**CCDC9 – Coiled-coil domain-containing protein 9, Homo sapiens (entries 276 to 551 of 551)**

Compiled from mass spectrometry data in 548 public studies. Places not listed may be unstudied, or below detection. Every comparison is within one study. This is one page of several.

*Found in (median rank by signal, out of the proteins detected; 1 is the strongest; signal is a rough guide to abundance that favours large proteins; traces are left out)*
- Jurkat cells; no. 3900 of 7500 (9 studies, middle half 3600 to 4300)
- NCI-H1975 cells; no. 4000 of 7900 (1 study)
- TEX cells; no. 3700 of 6800 (1 study)
- double-positive cells; no. 3400 of 5800 (1 study)
- gastric cancer cell lines; no. 3900 of 7500 (1 study)
- JJN-3 cells; no. 4200 of 8400 (1 study)
- hepatocytes; no. 3200 of 5100 (1 study)
- SIG-M5 cells; no. 3500 of 5800 (1 study)
- HLE-B3 cells; no. 3100 of 4600 (1 study)
- melanoma; no. 3600 of 6100 (2 studies, 3200 to 3900)
- DKFZ-BT40 cells; no. 3400 of 5600 (1 study)
- CD4+ CAR-T cells; no. 3300 of 5100 (1 study)
- OCI-AML2 cells; no. 3300 of 5200 (2 studies, 2900 to 3700)
- NB1 cells; no. 4200 of 8300 (2 studies, 4000 to 4400)
- HFFF2 cells; no. 3800 of 6700 (1 study)
- iPSC-derived neuronal cells; no. 4000 of 7600 (1 study)
- monocyte-derived macrophages; no. 3500 of 5700 (3 studies, 2500 to 3800)
- HaCaT cells; no. 4200 of 8400 (3 studies, 3800 to 4500)
- Calu-3 cells (Homo sapiens with Severe acute respiratory syndrome coronavirus 2); no. 4000 of 7400 (3 studies, 2600 to 4400)
- OVCAR-3 cells; no. 4300 of 8700 (2 studies, 4000 to 4600)
- oral squamous cell carcinoma; no. 3100 of 4600 (1 study)
- KM12L4a cells; no. 3500 of 5600 (1 study)
- UM-UC-3 cells; no. 3300 of 5200 (1 study)
- SaOS-2 cells; no. 3400 of 5400 (2 studies, 2400 to 4400)
- kidney tubulointerstitium; no. 3900 of 6800 (1 study)
- HMy2.C1R cells; no. 4100 of 7700 (1 study)
- D283 Med cells; no. 4600 of 9600 (1 study)
- neurons; no. 3600 of 5800 (1 study)
- Panc-1 cells; no. 4000 of 7200 (4 studies, 3300 to 4600)
- prefrontal cortex; no. 4300 of 8500 (1 study)
- stem cell-derived islets; no. 3200 of 4700 (1 study)
- N/TERT-1 keratinocytes; no. 3900 of 6900 (1 study)
- jejunal enteroids; no. 3900 of 6700 (1 study)
- SNU-423 cells; no. 3800 of 6600 (1 study)
- Merkel cell carcinoma xenograft tumor (Homo sapiens with Mus musculus); no. 4900 of 11000 (1 study)
- fibroblasts (Homo sapiens with Human betaherpesvirus 5); no. 3900 of 6900 (1 study)
- hippocampus; no. 3400 of 5300 (1 study)
- jejunal mucosa; no. 3800 of 6400 (1 study)
- SK-MEL-2 cells; no. 3800 of 6600 (1 study)
- GAMG cells; no. 4000 of 7000 (2 studies, 3700 to 4200)
- Kasumi-1 cells; no. 3700 of 5900 (1 study)
- HEK293 Flp-In cells; no. 4400 of 8400 (1 study)
- hepatic stellate cells; no. 3800 of 6400 (1 study)
- peripheral blood AML blasts; no. 3600 of 5500 (1 study)
- A549-ACE2 cells (Homo sapiens with Severe acute respiratory syndrome-related coronavirus); no. 3600 of 5700 (1 study)
- liver metastasis; no. 4000 of 7000 (1 study)
- H441 cells; no. 4200 of 7700 (2 studies, 4200 to 4300)
- enteroids; no. 3800 of 6300 (1 study)
- iPSC-derived neural cells; no. 4400 of 8300 (1 study)
- RKO cells; no. 4100 of 7100 (2 studies, 3800 to 4400)
- hTERT RPE-1 cells; no. 4300 of 7800 (2 studies)
- pericytes (Homo sapiens with Severe acute respiratory syndrome coronavirus 2); no. 3900 of 6500 (1 study)
- neural progenitor cells; no. 4200 of 7300 (3 studies, 3500 to 5400)
- HaCaT cells (Homo sapiens with Human alphaherpesvirus 1); no. 3700 of 5800 (1 study)
- perirhinal cortex; no. 3400 of 4900 (1 study)
- T-REx-293 cells; no. 4600 of 8900 (1 study)
- microglia; no. 4200 of 7200 (1 study)
- MCF10A cells; no. 4200 of 7300 (4 studies, 3100 to 4600)
- MIA PaCa-2 cells; no. 4100 of 6900 (4 studies, 3500 to 5400)
- SKOV3-IP1 cells; no. 3900 of 6300 (1 study)
- HEK293T cells; no. 4200 of 7300 (14 studies, middle half 3200 to 4700)
- intestinal organoid monolayers (Homo sapiens with microbial community); no. 3900 of 6300 (1 study)
- KM12SM cells; no. 4100 of 6700 (1 study)
- THP-1 macrophages (Homo sapiens with Vaccinia virus); no. 4200 of 7200 (1 study)
- SW1463 cells; no. 4600 of 8600 (1 study)
- prostate cancer organoids; no. 4200 of 7100 (1 study)
- iPSC-derived cardiomyocytes; no. 4700 of 8800 (2 studies, 4300 to 5100)
- thoracic aorta; no. 4100 of 6800 (1 study)
- BE(2)-C cells; no. 4300 of 7400 (1 study)
- AsPC-1 cells; no. 4100 of 6700 (1 study)
- LM2 cells; no. 4300 of 7400 (1 study)
- cultured cancer cells; no. 4600 of 8300 (1 study)
- PC-3 cells; no. 4300 of 7200 (4 studies, 3000 to 4800)
- skin tumor; no. 4100 of 6500 (1 study)
- A431 cells; no. 4600 of 7900 (1 study)
- AC16 cells; no. 4100 of 6500 (2 studies, 3900 to 4400)
- pericytes (Homo sapiens with Human immunodeficiency virus 1 with Severe acute respiratory syndrome coronavirus 2); no. 4200 of 6500 (1 study)
- WM239A cells; no. 4400 of 7200 (1 study)
- peripheral blood leukemia cells; no. 3900 of 5500 (1 study)
- SNU-C5 cells (Homo sapiens with Escherichia coli); no. 5000 of 9100 (1 study)
- HUVEC-CS cells; no. 4000 of 5900 (1 study)
- QBI-293 cells; no. 4400 of 7000 (1 study)
- KM12C cells; no. 4300 of 6800 (1 study)
- vertebra; no. 4000 of 5700 (1 study)
- MFM223 and MDA-MB-231 cells; no. 4400 of 6900 (1 study)
- Ramos cells; no. 4400 of 6700 (2 studies, 4300 to 4400)
- GP2d cells; no. 4400 of 6700 (1 study)
- MM6 cells; no. 4100 of 5900 (1 study)
- prostate cancer cells; no. 5200 of 9600 (1 study)
- skin organoid epidermis; no. 4500 of 7100 (1 study)
- SK-N-BE(2) cells; no. 4700 of 7600 (1 study)
- liver; no. 4500 of 7000 (3 studies, 4100 to 4800)
- Mono-Mac-6 cells; no. 4200 of 6000 (1 study)
- COR-L24 cells; no. 5100 of 8500 (1 study)
- RC-K8 cells; no. 4900 of 7800 (1 study)
- SNU-C5 cells; no. 4900 of 8000 (1 study)
- OECM-1 cells; no. 4500 of 6700 (1 study)
- iPSC-derived midbrain progenitor cells; no. 4600 of 6700 (1 study)
- MelJuSo cells; no. 4600 of 6700 (1 study)
- Flp-In 293 cells; no. 5000 of 7700 (1 study)
- LNCaP cells; no. 5500 of 8800 (1 study)
- 1BR3-hTERT cells; no. 5100 of 7400 (1 study)
- head and neck squamous cell carcinoma tumor; no. 5700 of 9200 (1 study)
- TT cells; no. 5400 of 8100 (1 study)
- induced neurons; no. 5300 of 7600 (3 studies, 3000 to 5300)
- NCI-H660 cells; no. 6600 of 9500 (1 study)

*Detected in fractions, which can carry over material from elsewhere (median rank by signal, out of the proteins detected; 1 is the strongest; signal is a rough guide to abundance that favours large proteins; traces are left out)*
- HEK293T cells, microsomes; no. 700 of 6400 (1 study)
- U2OS cells, chromatin; no. 860 of 3100 (1 study)
- Huh7 cells, cytoplasm; no. 1300 of 5700 (1 study)
- K562 cells, NP-40-soluble fraction; no. 1400 of 5400 (1 study)

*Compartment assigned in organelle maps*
- nucleus; Flp-In 293 cells, U2OS cells, CFBE41o- cells

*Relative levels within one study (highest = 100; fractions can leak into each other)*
- haematopoietic and lymphoid cancer cell lines 100, stomach cancer cell lines 61, kidney cancer cell lines 60, large intestine cancer cell lines 60, down to pleura cancer cell lines 28
- HT-29 cells 100, induced pluripotent stem cells 57, RKO cells 26
- NB4 cells 100, SET-2 cells 51, RS4;11 cells 49, MV4-11 cells 44, down to SKM-1 cells 7
- RPMI-7951 cells 100, SK-MEL-1 cells 86, A375 cells 68, SK-MEL-3 cells 55, down to G-361 cells 40
- SNU-387 cells 100, PLC/PRF/5 cells 73, HLE cells 68, HLF cells 64, down to PH5CH hepatocytes 40
- K562 cells 100, NCI-H2030 cells 62, BLM cells 57, LPS141 cells 53, down to SK-MEL-2 cells 29
- SNU-387 cells 100, PLC/PRF/5 cells 73, HLE cells 68, HLF cells 64, down to PH5CM-LTb1 cells 26
- NCI-H23 cells culture medium 100, NCI-H1975 cells culture medium 42, NCI-H1437 cells culture medium 33
- KURAMOCHI cells 100, SK-OV-3 cells 63, ES-2 cells 57, NIH:OVCAR-3 cells 52, down to CaOV3 cells 43
- fractions of neural stem cells: nucleus 100, whole 28, cytosol 24
- MOLM-16 cells 100, K562 cells 99, NOMO-1 cells 35
- BT-549 cells 100, MDA-MB-231 cells 76, MCF10A cells 4
- fractions of HEK293T cells: microsomes 100, REEP5-positive ER membrane vesicles 35, whole 24
- fractions of HEK293T cells: microsomes 100, SEC61b-positive ER membrane vesicles 43, whole 20

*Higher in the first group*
- human A549 cells | NS1 G184R vs NS1 G184 virus (F103/M106 background) | 1.8× (n=6)
- human A549 cells | NS1 G184R vs NS1 G184 virus (dsRNA-binding mutant, F103/M106 background) | 2.3× (n=6)
- human BT-549 breast cancer cells vs human MCF-10A breast epithelial cells | BT-549 triple-negative breast cancer cells vs non-tumorigenic MCF-10A cells | 23× (n=9)
- human Calu-3 cells | SARS-CoV-2 infection (24 h) vs mock | 1.4× (n=3)
- primary chronic lymphocytic leukemia B cells from peripheral blood of patients, cultured ex vivo | 48 h after BCR stimulation vs before stimulation | 1.7× (n=6)
- embryoid bodies differentiated from human hi12 iPSCs vs human hi12 induced pluripotent stem cells | embryoid bodies vs iPSCs | 1.3× (n=3)
- human EW-7 Ewing sarcoma cells with doxycycline-inducible EWSR1-FLI1 shRNA | doxycycline-induced EWSR1-FLI1 knockdown vs untreated | 1.6× (n=3)
- human HCT116 cells with auxin-inducible degron-tagged UPF1 | auxin-induced UPF1 depletion (24 h) vs DMSO | 1.8× (n=4)
- human HEK293 wild-type cells | hypoxia (1% O2, 1 week) vs normoxia (21% O2) | 1.6× (n=3)
- human HMC3 microglial cells | Torin2 (24 h) vs DMSO | 1.7× (n=3)
- human HT-1080 cells | PSTK knockout vs wild type | 1.6× (n=5)
- human HT-29 colorectal adenocarcinoma cells | 50 µM mitragynine (24 h) vs DMSO vehicle | 1.5× (n=5)
- human Huh7 hepatoma cells | MERS-CoV infection (24 h) vs mock | 1.3× (n=3)
- human imBMEP-A immortalized bone marrow erythroid progenitor cells | day 7 vs day 0 of differentiation | 1.6× (n=8)
- human Ff-I01 iPSCs differentiated into hepatocyte-like cells in 2D culture | day 4 of differentiation vs day 0 iPSCs | 1.9× (n=2)
- human Ff-I01 iPSCs differentiated into hepatocyte-like cells in 2D culture | day 7 of differentiation vs day 0 iPSCs | 1.5× (n=3)
- formalin-fixed paraffin-embedded liver tissue from patients with hepatocellular carcinoma | lymphocyte-rich hepatocellular carcinoma vs adjacent normal tissue | 1.6× (n=13)
- human LNCaP cells grown in charcoal-stripped serum medium | 10 nM R1881 vs ethanol vehicle | 1.6× (n=3)
- human MDA-MB-231 breast cancer cells vs human MCF-10A breast epithelial cells | MDA-MB-231 triple-negative breast cancer cells vs non-tumorigenic MCF-10A cells | 14× (n=9)
- WHO grade I meningioma tumour tissue from patients | formalin-fixed paraffin-embedded vs fresh frozen preservation | 1.7× (n=8)
- human high-grade serous ovarian cancer cells | BCL2 inhibitor (72 h) vs DMSO | 1.6× (n=3)
- human pluripotent stem cells differentiating into cerebral organoids | 8 days vs 0 min of differentiation | 1.5× (n=4)
- human U1 promonocytic cells latently infected with HIV-1 | DON plus prostratin vs untreated | 1.5× (n=3)
- human U251 glioblastoma cells under continuous temozolomide treatment | temozolomide for 3 days vs untreated | 1.6× (n=5)

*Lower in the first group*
- human 22Rv1 prostate cancer cells | PeS-9 (4 µM, 4 h) vs DMSO vehicle | 1.5× (n=3)
- human 22Rv1 prostate cancer cells vs human RWPE-1 benign prostate epithelial cells | 22Rv1 prostate cancer cells vs benign RWPE-1 cells, both in MEM | 2.3× (n=3)
- human A549 lung carcinoma cells (lysate) | actinomycin D + nutlin-3a vs untreated | 4.7× (n=3)
- human A549 lung carcinoma cells | PRDX6 knockdown vs control siRNA | quantified only in Control (n=3)
- primary B cells isolated from human peripheral blood and cultured | EBV infection (4 days) vs uninfected | 1.6× (n=3)
- primary B cells isolated from human peripheral blood and cultured | EBV infection (7 days) vs uninfected | 1.6× (n=3)
- primary B cells isolated from human peripheral blood and cultured | EBV infection (14 days) vs uninfected | 1.5× (n=3)
- primary B cells isolated from human peripheral blood and cultured | EBV infection (28 days) vs uninfected | 1.6× (n=3)
- human bone marrow-derived mesenchymal stromal cells expanded in culture | adipogenic differentiation (14 days) vs undifferentiated | quantified only in MSC (n=5)
- 10-week cortical organoids differentiated from human induced pluripotent stem cells vs human induced pluripotent stem cells (UCLiOO017-A-1 line) | cortical organoids (IDMA medium) vs undifferentiated iPSCs | 8× (n=3)
- normal human dermal fibroblasts cultured in vitro | conversion into adipocyte-like cells vs non-converted fibroblasts | 14× (n=6)
- human neocortex-derived neuroepithelial stem cell cultures | 30 days of differentiation vs undifferentiated stem cells | 2× (n=3)
- human neocortex-derived neuroepithelial stem cell cultures | 60 days of differentiation vs undifferentiated stem cells | 9.3× (n=3)
- human neocortex-derived neuroepithelial stem cell cultures | 90 days of differentiation vs undifferentiated stem cells | 1.9× (n=3)
- human neocortex-derived neuroepithelial stem cell cultures | 120 days of differentiation vs undifferentiated stem cells | 1.6× (n=2)
- adipocytes differentiated in culture from stromal vascular fraction cells of human subcutaneous adipose tissue | rosiglitazone vs solvent control | 1.9× (n=7)
- microdissected parenchymal regions of pancreas from pancreatic ductal adenocarcinoma patients | neoplastic parenchyma vs histologically healthy acinar parenchyma | 2.5× (n=9)
- human Flp-In T-REx HEK293 cells inducibly expressing V5-FLAG-tagged GCase or empty vector | E326K GCase overexpression vs empty vector | 1.3× (n=2)
- human iPSC-derived cells carrying doxycycline-inducible NGN2, cultured feeder-free | day 7 of neuronal induction vs undifferentiated iPSCs | 2.3× (n=3)
- human iPSC-derived cells carrying doxycycline-inducible NGN2, cultured feeder-free | day 14 of neuronal induction vs undifferentiated iPSCs | 2.4× (n=3)
- human KOLF2.1J iPSCs differentiated into neurons in culture | day 14 of neuronal differentiation vs undifferentiated iPSCs | 1.8× (n=5)
- human KOLF2.1J iPSCs differentiated into neurons in culture | day 21 of neuronal differentiation vs undifferentiated iPSCs | 2.4× (n=5)
- human KOLF2.1J iPSCs differentiated into neurons in culture | day 28 of neuronal differentiation vs undifferentiated iPSCs | 1.7× (n=5)
- human iPSC-derived (KOLF2.1J) neurons differentiated for 21 days | HSV-1 (MOI 1, 5 days) vs mock infection | 2.4× (n=3)
- human KM-12 colorectal cancer cells | 100 nM CG-428 (2 h) vs DMSO | 1.6× (n=3)
- human LNCaP prostate cancer cells vs human RWPE-1 benign prostate epithelial cells | LNCaP prostate cancer cells vs benign RWPE-1 cells, both in MEM | 3.8× (n=3)
- human MDA-MB-231 breast cancer cells | palbociclib (7 days) vs DMSO, in serum-containing medium | 1.3× (n=2)
- formalin-fixed paraffin-embedded pancreas tissue from people | pancreatic ductal adenocarcinoma vs normal | 2× (n=9)
- human PC3 prostate cancer cells vs human RWPE-1 benign prostate epithelial cells | PC3 prostate cancer cells vs benign RWPE-1 cells, both in MEM | 1.9× (n=3)
- human ReNcell neural stem cells differentiated into neurons | day 18 vs day 0 of neuronal induction, 2D culture | 1.3× (n=2)
- human ReNcell neural stem cells differentiated into neurons | day 18 vs day 0 of neuronal induction, 3D culture | 2.4× (n=2)
- human RPE1 cells arrested in G1 with palbociclib | enlarged cells vs contact-inhibited cells, both in palbociclib for 6 days | 1.3× (n=3)
- full-thickness skin biopsies from leg wounds of healthy older adults | 2 days after wounding vs 1 day after wounding | 1.5× (n=14)
- full-thickness skin biopsies from leg wounds of healthy older adults | 7 days after wounding vs 1 day after wounding | 1.5× (n=14)
- human SW620 colorectal adenocarcinoma cells vs human SW480 colorectal adenocarcinoma cells | SW620 vs SW480 cells | 1.6× (n=3)
- PMA-differentiated human THP-1 macrophages | MVA infection (12 h) vs mock-infected (12 h) | 1.5× (n=2)
- PMA-differentiated human THP-1 macrophages | MVA infection with cytosine arabinoside (12 h) vs mock-infected (12 h) | 1.3× (n=2)
- human UM-Chor1 chordoma cells expressing Cas9 | TBXT-inhibiting DARPin D4 vs control DARPin E3_5, both with non-targeting sgRNA | 1.6× (n=3)
- human UM-Chor1 chordoma cells expressing Cas9 | TBXT-inhibiting DARPin D4 vs control DARPin E3_5, both with IGFBP3 knockout | 1.5× (n=3)

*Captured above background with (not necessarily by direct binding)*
- anti-FLAG pull-downs from human AC16 cardiomyocytes | FLAG-PLIN5(Δ461-463) pull-down vs FLAG-β-Gal pull-down | 2.1× (n=3)
- anti-IGF2BP3 or control IgG immunoprecipitates from human HCT116 cells | anti-IGF2BP3 pull-down vs control IgG, DMSO vehicle | quantified only in IGF2BP3 DMSO (n=3)
- anti-IGF2BP3 or control IgG immunoprecipitates from human HCT116 cells | anti-IGF2BP3 pull-down vs control IgG, tunicamycin | quantified only in IGF2BP3 tunicamycin (n=3)
- streptavidin pull-downs of APEX2-labelled proteins from human HEK293T cells expressing APEX2 fusion constructs | wild-type ZFP36L1-APEX2 pull-down vs GFP-APEX2 control | 2.9× (n=3)
- anti-GFP pull-downs from human MDA-MB-231 cells expressing SRSF7-GFP vs anti-GFP pull-downs from human MDA-MB-231 cells expressing GFP | SRSF7-GFP pull-down vs GFP alone, both with DMSO-free untreated cells | 8.9× (n=4)
- anti-IgG, anti-CXXC1 and anti-SETD1 immunoprecipitations from human multiple myeloma cells | CXXC1 pull-down vs IgG control | quantified only in CXXC1 IP (n=4)
- immunoprecipitates from human U2OS cells | MCL1 pull-down vs control IgG, in control siRNA cells | 15× (n=3)
- immunoprecipitates from human U2OS cells | MCL1 pull-down vs control IgG, in HUWE1 siRNA cells | quantified only in MCL1 IP, HUWE1 knockdown (n=3)

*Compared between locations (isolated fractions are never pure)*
- Homo sapiens A549 cells | late vs early endosomes, infected without amphotericin B | 1.7× lower (n=3)
- Homo sapiens HEK293F cells | nuclear fraction vs cytoplasmic fraction | quantified only in nucleus input (n=4)
- human HEK293T cells expressing cleavable epitope-tagged REEP5 | microsomes vs cell lysate | 3.8× higher (n=3)
- human HEK293T cells expressing cleavable epitope-tagged SEC61b | microsomes vs cell lysate | 4.9× higher (n=3)
- Homo sapiens | HLE cells vs PH5CH hepatocytes | 1.6× higher (n=3)
- Homo sapiens | HT-29 cells vs iPSCs | 1.7× higher (n=3)
- Homo sapiens | KURAMOCHI vs OVSAHO cells | 2.3× higher (n=6)
- Homo sapiens | KURAMOCHI vs NIHOVCAR3 cells | 1.9× higher (n=6)
- Homo sapiens | KURAMOCHI vs CAOV3 cells | 2.3× higher (n=6)
- human neural stem cells | nucleus vs whole cell input | 3.4× higher (n=4)
- human neural stem cells | nucleus vs cytosol | 4.2× higher (n=4)
- Homo sapiens | islets vs exocrine tissue, non-pregnant | 1.7× lower (n=6)
- Homo sapiens | RKO cells vs iPSCs | 2.2× lower (n=3)
- Homo sapiens | skull vs pelvis | 1.7× higher (n=15)

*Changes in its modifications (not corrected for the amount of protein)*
- S202 phosphorylation (Q9Y3X0): human A549 cells | HBSS starvation (1 h) vs fed DMEM | 1.7× lower (n=6)
- S202 phosphorylation (Q9Y3X0): human hepatocellular carcinoma cells, phosphopeptide-enriched | glucagon vs vehicle | 7.2× higher (n=4)
- S202 phosphorylation (Q9Y3X0): human foreskin fibroblast HFF-1 cells | monkeypox virus infection (24 h) vs mock | 2.2× higher (n=5)
- S202 phosphorylation (Q9Y3X0): human Jurkat T cells | activation for 18 h vs unstimulated | 2.6× higher (n=3)
- S202 phosphorylation (Q9Y3X0): human MIA PaCa-2 cells | 10% serum (10 min) vs untreated | 1.7× higher (n=4)
- S202 phosphorylation (Q9Y3X0): human pancreatic islets from an organ donor | semaglutide (100 nM) vs buffer with 10 mM glucose | 8.7× higher (n=4)
- S202 phosphorylation (Q9Y3X0): human RPE1 epithelial cells | DYRK1B-SFB overexpression (doxycycline, 36 h) vs DYRK1B control line | 1.7× higher (n=2)
- S202 phosphorylation (Q9Y3X0): human RPE-1 retinal pigment epithelial cells | kinase-dead DYRK1A(K188R)-SFB vs wild-type DYRK1A-SFB overexpression | 1.9× higher (n=4)
- S202 phosphorylation (Q9Y3X0): differentiated human SGBS adipocytes at day 12 vs human SGBS preadipocytes | differentiated adipocytes (solvent) vs preadipocytes | 8.8× lower (n=4)
- S202 phosphorylation (Q9Y3X0): human SW-480 colorectal adenocarcinoma cells | LB-100 (4 µM, 12 h) vs untreated | 2.6× higher (n=4)
- S202 phosphorylation (Q9Y3X0): human U251 glioblastoma cells | 10 µM ALGERNON (72 h) vs untreated | 1.8× higher (n=4)
- S208 phosphorylation (Q9Y3X0): human PANC-1 pancreatic carcinoma cells | vvDD-IL2 vaccinia virus infection vs mock | 1.5× lower (n=4)
- S248 phosphorylation (Q9Y3X0): human cardiac myocytes (HCM) in culture | 10% serum (10 min) vs untreated | 2.5× lower (n=4)
- S349 phosphorylation (Q9Y3X0): human BL-2 Burkitt lymphoma cells | 30 min anti-IgM stimulation vs unstimulated, both with DMSO solvent | 1.5× higher (n=2)
- S362 phosphorylation (Q9Y3X0): human SW-480 colorectal adenocarcinoma cells | LB-100 (4 µM, 12 h) vs untreated | 1.8× higher (n=4)
- S376 phosphorylation (Q9Y3X0): human BL-2 Burkitt lymphoma cells | 30 min anti-IgM stimulation vs unstimulated, both with DMSO solvent | 1.4× lower (n=2)
- S376 phosphorylation (Q9Y3X0): human cardiac myocytes (HCM) in culture | 10% serum (10 min) vs untreated | 70× lower (n=4)
- S376 phosphorylation (Q9Y3X0): human DLD-1 cells | 10% serum (10 min) vs untreated | 62× lower (n=4)
- S376 phosphorylation (Q9Y3X0): human HaCaT cells | 10% serum (10 min) vs untreated | 2× lower (n=4)
- S376 phosphorylation (Q9Y3X0): human HepG2 cells | 10% serum (10 min) vs untreated | 2.4× lower (n=4)
- S376 phosphorylation (Q9Y3X0): human foreskin fibroblast HFF-1 cells | monkeypox virus infection (12 h) vs mock | 2.2× lower (n=5)
- S376 phosphorylation (Q9Y3X0): human OVCAR5 ovarian cancer cells | cisplatin for 24 h vs untreated, V5 control cells | quantified only in V5 cisplatin 24h (n=4)
- S376 phosphorylation (Q9Y3X0): human OVCAR5 ovarian cancer cells | cisplatin for 24 h vs untreated, V5-CT45 cells | quantified only in CT45 cisplatin 24h (n=4)
- S376 phosphorylation (Q9Y3X0): human retinal pigment epithelial cells | okadaic acid vs untreated | 1.4× higher (n=3)
- S376 phosphorylation (Q9Y3X0): human RPE1 epithelial cells | DYRK1B-SFB overexpression (doxycycline, 36 h) vs DYRK1B control line | 1.4× higher (n=2)
- S376 phosphorylation (Q9Y3X0): human RPE-1 retinal pigment epithelial cells | DYRK1A(WT)-SFB overexpression vs parental | 1.8× higher (n=4)
- S376 phosphorylation (Q9Y3X0): human RPE-1 retinal pigment epithelial cells | kinase-dead DYRK1A(K188R)-SFB vs wild-type DYRK1A-SFB overexpression | 1.8× lower (n=4)
- S376 phosphorylation (Q9Y3X0): differentiated human SGBS adipocytes at day 12 | 2 µM rosiglitazone vs solvent control | 2× lower (n=4)
- S386 phosphorylation (Q9Y3X0): human A549-ACE2 cells | SARS-CoV-2 infection (24 h) vs mock | 1.7× higher (n=3)
- S386 phosphorylation (Q9Y3X0): human HaCaT cells | 10% serum (10 min) vs untreated | 140× higher (n=4)
- S386 phosphorylation (Q9Y3X0): human foreskin fibroblast HFF-1 cells | monkeypox virus infection (24 h) vs mock | 3.2× higher (n=5)
- S386 phosphorylation (Q9Y3X0): human retinal pigment epithelial cells | USP7 inhibitor (2 h) vs untreated | 1.5× higher (n=3)
- S386 phosphorylation (Q9Y3X0): human RPE1 epithelial cells | DYRK1B-SFB overexpression (doxycycline, 36 h) vs DYRK1B control line | 1.7× lower (n=2)
- S386 phosphorylation (Q9Y3X0): CMAS knockout THP-1 macrophages stimulated with LPS | lipid-tethered Siglec-9 glycopolypeptide vs vehicle, both with LPS for 5 min | 1.9× higher (n=3)
- S386 phosphorylation (Q9Y3X0): human U251 glioblastoma cells | 10 µM L41 (72 h) vs untreated | 1.5× higher (n=4)
- S386 phosphorylation (Q9Y3X0): human U251 glioblastoma cells | 10 µM ALGERNON (72 h) vs untreated | 1.5× higher (n=4)
- S390 phosphorylation (Q9Y3X0): human BT-474 cells | 10% serum (10 min) vs untreated | 7.9× lower (n=4)
- S390 phosphorylation (Q9Y3X0): human foreskin fibroblast HFF-1 cells | monkeypox virus infection (24 h) vs mock | 3.6× higher (n=5)
- S390 phosphorylation (Q9Y3X0): human SU-DHL-4 cells | additional 10% serum (10 min) vs untreated | 66× lower (n=4)
- S390 phosphorylation (Q9Y3X0): human SW-480 colorectal adenocarcinoma cells | LB-100 (4 µM, 12 h) vs untreated | 1.7× lower (n=4)
- S390 phosphorylation (Q9Y3X0): human U251 glioblastoma cells | 10 µM ALGERNON (72 h) vs untreated | 1.7× higher (n=4)
- S521 phosphorylation (Q9Y3X0): washed blood platelets from healthy adult volunteers | CRP-XL (10 µg/ml, 5 min) vs resting | 1.8× higher (n=5)
- S80 phosphorylation (Q9Y3X0): human HMEC-1 microvascular endothelial cells | cardiac progenitor cell EVs (30 min) vs PBS | 1.8× higher (n=3)
- S80 phosphorylation (Q9Y3X0): human HMEC-1 microvascular endothelial cells | calcium ionophore-derived EVs (30 min) vs PBS | 1.6× higher (n=3)
- S80 phosphorylation (Q9Y3X0): human OVCAR5 ovarian cancer cells | cisplatin for 24 h vs untreated, V5 control cells | quantified only in V5 cisplatin 24h (n=4)
- S80 phosphorylation (Q9Y3X0): human PANC-1 pancreatic carcinoma cells | vvDD-IL2 vaccinia virus infection vs mock | 1.3× lower (n=4)
- S80 phosphorylation (Q9Y3X0): human retinal pigment epithelial cells | USP7 inhibitor (2 h) vs untreated | 1.5× lower (n=3)
- S80 phosphorylation (Q9Y3X0): human retinal pigment epithelial cells | USP7 inhibitor (4 h) vs untreated | 1.6× lower (n=2)
- S80 phosphorylation (Q9Y3X0): differentiated human SGBS adipocytes at day 12 | 2 µM rosiglitazone vs solvent control | 1.6× lower (n=4)
- T253 phosphorylation (Q9Y3X0): human cardiac myocytes (HCM) in culture | 10% serum (10 min) vs untreated | 1.8× lower (n=4)
- T381 phosphorylation (Q9Y3X0): human cardiac myocytes (HCM) in culture | 10% serum (10 min) vs untreated | 6.9× higher (n=4)
- T381 phosphorylation (Q9Y3X0): human foreskin fibroblast HFF-1 cells | monkeypox virus infection (24 h) vs mock | 1.5× higher (n=5)
- T381 phosphorylation (Q9Y3X0): human retinal pigment epithelial cells | USP7 inhibitor (4 h) vs untreated | 1.4× lower (n=2)
- T381 phosphorylation (Q9Y3X0): human retinal pigment epithelial cells | okadaic acid vs untreated | 1.7× higher (n=3)
- T381 and/or T385 phosphorylation (Q9Y3X0): differentiated human SGBS adipocytes at day 12 | 2 µM rosiglitazone vs solvent control | 1.8× lower (n=4)
- T381 and/or T385 phosphorylation (Q9Y3X0): differentiated human SGBS adipocytes at day 12 vs human SGBS preadipocytes | differentiated adipocytes (solvent) vs preadipocytes | 1.6× lower (n=4)
- T385 phosphorylation (Q9Y3X0): human RPE-1 retinal pigment epithelial cells | DYRK1A(WT)-SFB overexpression vs parental | 1.4× lower (n=4)
- T385 phosphorylation (Q9Y3X0): human RPE-1 retinal pigment epithelial cells | kinase-dead DYRK1A(K188R)-SFB vs wild-type DYRK1A-SFB overexpression | 1.4× higher (n=4)
- T389 phosphorylation (Q9Y3X0): human BT-474 cells | 10% serum (10 min) vs untreated | 31× lower (n=4)
- T389 phosphorylation (Q9Y3X0): human OVCAR5 ovarian cancer cells | cisplatin for 24 h vs untreated, V5-CT45 cells | 3.1× higher (n=4)
- T389 phosphorylation (Q9Y3X0): human skin-derived mast cells cultured from skin | SCF (8 min) vs untreated | quantified only in SCF 8 min (n=3)
- T389 phosphorylation (Q9Y3X0): human skin-derived mast cells cultured from foreskin tissue | SCF (8 min) vs untreated | quantified only in SCF 8 min (n=3)
- T389 phosphorylation (Q9Y3X0): human SU-DHL-4 cells | additional 10% serum (10 min) vs untreated | 42× lower (n=4)
- T389 and/or S390 phosphorylation (Q9Y3X0): differentiated human SGBS adipocytes at day 12 vs human SGBS preadipocytes | differentiated adipocytes (solvent) vs preadipocytes | quantified only in preadipocytes (n=4)
- T83 phosphorylation (Q9Y3X0): human retinal pigment epithelial cells | okadaic acid vs untreated | 1.5× higher (n=3)
- T95 phosphorylation (Q9Y3X0): human BL-2 Burkitt lymphoma cells | 30 min anti-IgM stimulation vs unstimulated, both with DMSO solvent | 1.6× lower (n=2)